Arabidopsis thaliana BOB1 (Protein BOBBER 1)

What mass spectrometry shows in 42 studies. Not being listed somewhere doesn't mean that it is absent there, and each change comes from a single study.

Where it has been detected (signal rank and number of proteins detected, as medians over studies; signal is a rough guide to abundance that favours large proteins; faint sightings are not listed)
  mature pollen; #280 of 3700 (1 study)
  cell suspension culture; #640 of 4800 (1 study)
  cultured cells; #880 of 3500 (3 studies, 840 to 1000)
  shoot; #1400 of 6000 (3 studies, 1200 to 2100)
  root; #1400 of 5700 (6 studies, 1000 to 2100)
  seed; #1400 of 4600 (2 studies, 900 to 2000)
  seedling; #1500 of 4200 (14 studies, middle half 1300 to 2100)
  whole plant; #1600 of 4600 (4 studies, 1100 to 2400)
  rosette; #1700 of 3800 (3 studies, 1400 to 2000)
  leaf; #1600 of 3100 (4 studies, 970 to 2200)
  leaf epidermis; #2200 of 3700 (1 study)

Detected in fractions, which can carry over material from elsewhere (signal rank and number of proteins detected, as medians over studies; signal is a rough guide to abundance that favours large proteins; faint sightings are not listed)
  cell suspension culture, soluble fraction; #560 of 6000 (1 study)
  seed, monosomes; #1500 of 5900 (1 study)

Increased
  rosette leaves of Arabidopsis thaliana Col-0 plants; combined high light and chilling stress (72 h) vs control conditions, in Col-0: 1.7× (n=3)
  seeds of Arabidopsis thaliana accession Cvi-0; imbibed (48 h) vs after-ripened seeds, monosomal fraction: 1.8× (n=3)
  seeds of Arabidopsis thaliana accession Cvi-0 vs seeds of Arabidopsis thaliana accession Col-0; Cvi-0 vs Col-0, imbibed seeds, polysomal fraction: 3.7× (n=3)
  seedlings of Arabidopsis thaliana Col-0; gun1-101 clpc1 double mutant (20 days) vs wild type (11 days): 1.7× (n=3)

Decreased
  Arabidopsis thaliana Col-0 plants; carbon starvation vs control with carbon: 2× (n=4)
  Arabidopsis thaliana plants; carbon starvation vs control with carbon, in atg8 nine-gene mutant: 1.6× (n=4)

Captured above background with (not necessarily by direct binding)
  streptavidin-enriched biotinylated proteins from aerial parts of estradiol-induced transgenic Arabidopsis thaliana plants; MKK1-TurboID pull-down vs TurboID alone: quantified only in MKK1-TurboID (n=3)
  streptavidin-enriched biotinylated proteins from aerial parts of estradiol-induced transgenic Arabidopsis thaliana plants; MKK2-TurboID pull-down vs TurboID alone: quantified only in MKK2-TurboID (n=3)
  anti-FLAG pull-downs from roots of Arabidopsis thaliana fei1fei2 seedlings; FLAG-tagged wild-type HSP70-1 pull-down vs untagged control: 5.2× (n=6)
  transgenic Arabidopsis thaliana seedlings expressing TurboID fusions, grown 16 days on 14N or 15N medium; BIN2-YFP-TurboID vs YFP-YFP-TurboID proximity labeling: 5.3× (n=2)